# ATP-binding protease component ClpA (clpA), Pseudomonas aeruginosa

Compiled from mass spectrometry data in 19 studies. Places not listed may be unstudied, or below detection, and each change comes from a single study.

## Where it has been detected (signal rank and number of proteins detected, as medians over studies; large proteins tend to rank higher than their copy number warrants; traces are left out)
- cultured cells (Pseudomonas aeruginosa with Pseudomonas phage WCHPA-P1) | rank 420 of 3400 (1 study)
- cultured cells | rank 500 of 2800 (14 studies, middle half 360 to 800)
- cultured cells (Pseudomonas aeruginosa with Pseudomonas phage phiKZ) | rank 550 of 3000 (2 studies, 380 to 720)
- pellicle biofilm | rank 990 of 1800 (1 study)
- intracellular in epithelial cells (Pseudomonas aeruginosa with Homo sapiens) | rank 1600 of 4200 (1 study)

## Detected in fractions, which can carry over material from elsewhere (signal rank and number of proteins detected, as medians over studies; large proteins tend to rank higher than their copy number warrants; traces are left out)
- cultured cells, polyphosphate granule-enriched pellet | rank 120 of 720 (1 study)
- cultured cells, extracellular vesicles | rank 310 of 1800 (1 study)

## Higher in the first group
- Pseudomonas aeruginosa PA14 cultures | GcL lactonase vs inactive SsoPox 5A8 | 2× (n=4)
- Pseudomonas aeruginosa PA14 cultures | SsoPox W263I plus GcL lactonases vs inactive SsoPox 5A8 | 1.6× (n=4)

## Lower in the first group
- Pseudomonas aeruginosa UCBPP-PA14 cells in MOPS minimal medium | nutrient-replete growth vs 48 h nitrogen starvation | 13× (n=4)

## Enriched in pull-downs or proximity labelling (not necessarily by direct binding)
- probe-labelled, biotin-enriched proteins from Pseudomonas aeruginosa PAO1 cells | heme probe IW39 vs DMSO, cells grown in LB medium | 2.8× (n=4)
- probe-labelled, biotin-enriched proteins from Pseudomonas aeruginosa PAO1 cells | heme probe IW39 vs DMSO, cells grown in minimal medium | 2.5× (n=4)